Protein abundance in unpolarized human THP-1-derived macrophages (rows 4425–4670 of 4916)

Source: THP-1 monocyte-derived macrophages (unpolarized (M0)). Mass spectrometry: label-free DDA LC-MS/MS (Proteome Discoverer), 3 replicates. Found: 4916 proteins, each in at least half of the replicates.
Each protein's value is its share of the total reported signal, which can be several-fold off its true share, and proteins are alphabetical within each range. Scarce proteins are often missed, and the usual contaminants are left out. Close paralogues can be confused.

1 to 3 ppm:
• AAMDC Mth938 domain-containing protein
• ABCB10 ATP-binding cassette sub-family B member 10, mitochondrial
• ABHD17B Alpha/beta hydrolase domain-containing protein 17B
• ACAD10 Acyl-CoA dehydrogenase family member 10
• ACOD1 Cis-aconitate decarboxylase
• ACOT13 Acyl-coenzyme A thioesterase 13
• ACSF2 Medium-chain acyl-CoA ligase ACSF2, mitochondrial
• ACSS2 Acetyl-coenzyme A synthetase, cytoplasmic
• ADGRL3 Adhesion G protein-coupled receptor L3
• AGRN Agrin
• AKT2 RAC-beta serine/threonine-protein kinase
• ALAS1 5-aminolevulinate synthase, non-specific, mitochondrial
• ANKZF1 tRNA endonuclease ANKZF1
• ARAP3 Arf-GAP with Rho-GAP domain, ANK repeat and PH domain-containing protein 3
• ARID1B AT-rich interactive domain-containing protein 1B
• ATG12 Ubiquitin-like protein ATG12
• ATP11A Phospholipid-transporting ATPase IH
• B4GALT3 Beta-1,4-galactosyltransferase 3
• BAZ2A Bromodomain adjacent to zinc finger domain protein 2A
• BCL2 Apoptosis regulator Bcl-2
• BRD2 Bromodomain-containing protein 2
• C2CD2L Phospholipid transfer protein C2CD2L
• CALCOCO2 Calcium-binding and coiled-coil domain-containing protein 2
• CARD8 Caspase recruitment domain-containing protein 8
• CCDC137 Coiled-coil domain-containing protein 137
• CCDC32 Coiled-coil domain-containing protein 32
• CCDC50 Coiled-coil domain-containing protein 50
• CCDC51 Mitochondrial potassium channel
• CCDC88C Protein Daple
• CD99L2 CD99 antigen-like protein 2
• CDK2 Cyclin-dependent kinase 2
• CDS2 Phosphatidate cytidylyltransferase 2
• CEP85 Centrosomal protein of 85 kDa
• CHCHD5 Coiled-coil-helix-coiled-coil-helix domain-containing protein 5
• CHD5 Chromodomain-helicase-DNA-binding protein 5
• CHM Rab proteins geranylgeranyltransferase component A 1
• CLP1 Polyribonucleotide 5'-hydroxyl-kinase Clp1
• COG1 Conserved oligomeric Golgi complex subunit 1
• COMMD10 COMM domain-containing protein 10
• CORO2A Coronin-2A
• CREBBP CREB-binding protein
• CRLF3 Cytokine receptor-like factor 3
• CXXC5 CXXC-type zinc finger protein 5
• DAZAP2 DAZ-associated protein 2
• DDAH1 N(G),N(G)-dimethylarginine dimethylaminohydrolase 1
• DDX28 Probable ATP-dependent RNA helicase DDX28
• DENND1C DENN domain-containing protein 1C
• DERL2 Derlin-2
• DHRS3 Short-chain dehydrogenase/reductase 3
• DHX34 Probable ATP-dependent RNA helicase DHX34
• DHX37 Probable ATP-dependent RNA helicase DHX37
• DNAJC17 DnaJ homolog subfamily C member 17
• DNAJC19 Mitochondrial import inner membrane translocase subunit TIM14
• DOCK9 Dedicator of cytokinesis protein 9
• EFR3A Protein EFR3 homolog A
• EIF4E2 Eukaryotic translation initiation factor 4E type 2
• ELAC2 Zinc phosphodiesterase ELAC protein 2
• ENO2 Gamma-enolase
• EOGT EGF domain-specific O-linked N-acetylglucosamine transferase
• EPHX2 Bifunctional epoxide hydrolase 2
• ERGIC1 Endoplasmic reticulum-Golgi intermediate compartment protein 1
• FAM114A1 Protein NOXP20
• FBXO7 F-box only protein 7
• FCF1 rRNA-processing protein FCF1 homolog
• FHL2 Four and a half LIM domains protein 2
• FIBP Acidic fibroblast growth factor intracellular-binding protein
• FKBP7 Peptidyl-prolyl cis-trans isomerase FKBP7
• FLI1 Friend leukemia integration 1 transcription factor
• FXR2 RNA-binding protein FXR2
• GCFC2 Intron Large complex component GCFC2
• GGA2 ADP-ribosylation factor-binding protein GGA2
• GGCX Vitamin K-dependent gamma-carboxylase
• GIMAP5 GTPase IMAP family member 5
• GNA15 Guanine nucleotide-binding protein subunit alpha-15
• GNLY Granulysin
• GOLM2 Protein GOLM2
• GPA33 Cell surface A33 antigen
• GPATCH11 G patch domain-containing protein 11
• GPR108 Protein GPR108
• GSK3B Glycogen synthase kinase-3 beta
• GSTZ1 Maleylacetoacetate isomerase
• GTF3C3 General transcription factor 3C polypeptide 3
• GTF3C4 General transcription factor 3C polypeptide 4
• GTPBP10 GTP-binding protein 10
• HAUS8 HAUS augmin-like complex subunit 8
• HAVCR2 Hepatitis A virus cellular receptor 2
• HERPUD1 Homocysteine-responsive endoplasmic reticulum-resident ubiquitin-like domain member 1 protein
• HIF1AN Hypoxia-inducible factor 1-alpha inhibitor
• HLA-DQA2 HLA class II histocompatibility antigen, DQ alpha 2 chain
• HLA-F HLA class I histocompatibility antigen, alpha chain F
• HSP90AB4P Putative heat shock protein HSP 90-beta 4
• HVCN1 Voltage-gated hydrogen channel 1
• ICMT Protein-S-isoprenylcysteine O-methyltransferase
• INTS10 Integrator complex subunit 10
• INTS6 Integrator complex subunit 6
• INTS8 Integrator complex subunit 8
• IRAK1 Interleukin-1 receptor-associated kinase 1
• ITGA2 Integrin alpha-2
• JAK1 Tyrosine-protein kinase JAK1
• JMJD1C Probable JmjC domain-containing histone demethylation protein 2C
• JUNB Transcription factor JunB
• KDM2B Lysine-specific demethylase 2B
• KEAP1 Kelch-like ECH-associated protein 1
• KIF2C Kinesin-like protein KIF2C
• LAMP3 Lysosome-associated membrane glycoprotein 3
• LARP4 La-related protein 4
• LLPH Protein LLP homolog
• LMBRD2 G-protein coupled receptor-associated protein LMBRD2
• LPGAT1 Acyl-CoA:lysophosphatidylglycerol acyltransferase 1
• LRMDA Leucine-rich melanocyte differentiation-associated protein
• LRRC14 Leucine-rich repeat-containing protein 14
• MAPRE3 Microtubule-associated protein RP/EB family member 3
• MED1 Mediator of RNA polymerase II transcription subunit 1
• MED15 Mediator of RNA polymerase II transcription subunit 15
• MED4 Mediator of RNA polymerase II transcription subunit 4
• METTL1 tRNA (guanine-N(7)-)-methyltransferase
• MGRN1 E3 ubiquitin-protein ligase MGRN1
• MIB1 E3 ubiquitin-protein ligase MIB1
• MIEF1 Mitochondrial ribosome and complex I assembly factor AltMIEF1
• MLX Max-like protein X
• MMP1 Interstitial collagenase
• MMP8 Neutrophil collagenase
• MOCS2 Molybdopterin synthase sulfur carrier subunit
• MON1B Vacuolar fusion protein MON1 homolog B
• MORF4L2 Mortality factor 4-like protein 2
• MPV17 Mitochondrial inner membrane protein Mpv17
• MRM3 rRNA methyltransferase 3, mitochondrial
• MRPS15 Small ribosomal subunit protein uS15m
• MRPS16 Small ribosomal subunit protein bS16m
• MSH3 DNA mismatch repair protein Msh3
• MSI2 RNA-binding protein Musashi homolog 2
• MTERF3 Transcription termination factor 3, mitochondrial
• MTF2 Metal-response element-binding transcription factor 2
• MTFR1L Mitochondrial fission regulator 1-like
• MTIF3 Translation initiation factor IF-3, mitochondrial
• MYH11 Myosin-11
• MYLK Myosin light chain kinase, smooth muscle
• MYO1D Unconventional myosin-Id
• NAXD ATP-dependent (S)-NAD(P)H-hydrate dehydratase
• NCAM2 Neural cell adhesion molecule 2
• NCAPD3 Condensin-2 complex subunit D3
• NFATC2IP NFATC2-interacting protein
• NFX1 Transcriptional repressor NF-X1
• NHLRC3 NHL repeat-containing protein 3
• NOC4L Nucleolar complex protein 4 homolog
• NR2C2AP Nuclear receptor 2C2-associated protein
• NRROS Transforming growth factor beta activator LRRC33
• NSUN4 5-cytosine rRNA methyltransferase NSUN4
• NUDCD3 NudC domain-containing protein 3
• NUS1 Dehydrodolichyl diphosphate synthase complex subunit NUS1
• OSBPL3 Oxysterol-binding protein-related protein 3
• PAK1IP1 p21-activated protein kinase-interacting protein 1
• PCF11 Pre-mRNA cleavage complex 2 protein Pcf11
• PDE6D Retinal rod rhodopsin-sensitive cGMP 3',5'-cyclic phosphodiesterase subunit delta
• PECR Peroxisomal trans-2-enoyl-CoA reductase
• PHF3 PHD finger protein 3
• PHRF1 PHD and RING finger domain-containing protein 1
• PI4KB Phosphatidylinositol 4-kinase beta
• PIGG GPI ethanolamine phosphate transferase 2, catalytic subunit
• PIK3R2 Phosphatidylinositol 3-kinase regulatory subunit beta
• PIKFYVE 1-phosphatidylinositol 3-phosphate 5-kinase
• PILRA Paired immunoglobulin-like type 2 receptor alpha
• PKN2 Serine/threonine-protein kinase N2
• PLAU Urokinase-type plasminogen activator
• POLR1G DNA-directed RNA polymerase I subunit RPA34
• POM121C Nuclear envelope pore membrane protein POM 121C
• PON2 Serum paraoxonase/arylesterase 2
• PPP1R3D Protein phosphatase 1 regulatory subunit 3D
• PREPL Prolyl endopeptidase-like
• PRMT9 Protein arginine N-methyltransferase 9
• PRORP Mitochondrial ribonuclease P catalytic subunit
• PTPRK Receptor-type tyrosine-protein phosphatase kappa
• RANBP6 Ran-binding protein 6
• RASA3 Ras GTPase-activating protein 3
• RCAN1 Calcipressin-1
• RCC1L RCC1-like G exchanging factor-like protein
• RCOR3 REST corepressor 3
• RDH10 Retinol dehydrogenase 10
• REPIN1 DNA-binding protein REPIN1
• RETREG3 Reticulophagy regulator 3
• RFC1 Replication factor C subunit 1
• RGS16 Regulator of G-protein signaling 16
• RHBDD2 Rhomboid domain-containing protein 2
• RICTOR Rapamycin-insensitive companion of mTOR
• RNASE3 Eosinophil cationic protein
• RNF181 E3 ubiquitin-protein ligase RNF181
• RNF25 E3 ubiquitin-protein ligase RNF25
• RPP25 Ribonuclease P protein subunit p25
• SDHAF4 Succinate dehydrogenase assembly factor 4, mitochondrial
• SH2B2 SH2B adapter protein 2
• SH2B3 SH2B adapter protein 3
• SLAMF7 SLAM family member 7
• SLC30A5 Proton-coupled zinc antiporter SLC30A5
• SLC35E1 Solute carrier family 35 member E1
• SLC35F6 Solute carrier family 35 member F6
• SLC39A11 Zinc transporter ZIP11
• SLC4A2 Anion exchange protein 2
• SLU7 Pre-mRNA-splicing factor SLU7
• SMIM12 Small integral membrane protein 12
• SMPD4 Sphingomyelin phosphodiesterase 4
• SNX4 Sorting nexin-4
• SP3 Transcription factor Sp3
• SPHK1 Sphingosine kinase 1
• SPTLC2 Serine palmitoyltransferase 2
• STARD3NL STARD3 N-terminal-like protein
• STAT5B Signal transducer and activator of transcription 5B
• STIM2 Stromal interaction molecule 2
• STK38 Serine/threonine-protein kinase 38
• SULT1A4 Sulfotransferase 1A4
• SUMF1 Formylglycine-generating enzyme
• TAF10 Transcription initiation factor TFIID subunit 10
• TAF9 Transcription initiation factor TFIID subunit 9
• TAX1BP1 Tax1-binding protein 1
• TBC1D1 TBC1 domain family member 1
• TDP1 Tyrosyl-DNA phosphodiesterase 1
• TELO2 Telomere length regulation protein TEL2 homolog
• TGFBR1 TGF-beta receptor type-1
• TIMM17A Mitochondrial import inner membrane translocase subunit Tim17-A
• TIMM17B Mitochondrial import inner membrane translocase subunit Tim17-B
• TK1 Thymidine kinase, cytosolic
• TMED1 Transmembrane emp24 domain-containing protein 1
• TMX4 Thioredoxin-related transmembrane protein 4
• TOP3A DNA topoisomerase 3-alpha
• TP53I11 Tumor protein p53-inducible protein 11
• TRAPPC13 Trafficking protein particle complex subunit 13
• TRIAP1 TP53-regulated inhibitor of apoptosis 1
• TUBB2A Tubulin beta-2A chain
• UBAP1 Ubiquitin-associated protein 1
• UBE2H Ubiquitin-conjugating enzyme E2 H
• UBL7 Ubiquitin-like protein 7
• UBTD1 Ubiquitin domain-containing protein 1
• UHRF2 E3 ubiquitin-protein ligase UHRF2
• UNC119 Protein unc-119 homolog A
• URB1 Nucleolar pre-ribosomal-associated protein 1
• USP16 Ubiquitin carboxyl-terminal hydrolase 16
• USP34 Ubiquitin carboxyl-terminal hydrolase 34
• VMA12 Vacuolar ATPase assembly protein VMA12
• VPS37C Vacuolar protein sorting-associated protein 37C
• WDR81 WD repeat-containing protein 81
• XPO6 Exportin-6
• YBEY Endoribonuclease YbeY
• YJU2 Splicing factor YJU2
• ZC3HAV1L Zinc finger CCCH-type antiviral protein 1-like
• ZFAND6 AN1-type zinc finger protein 6
• ZFYVE1 Zinc finger FYVE domain-containing protein 1
• ZWILCH Protein zwilch homolog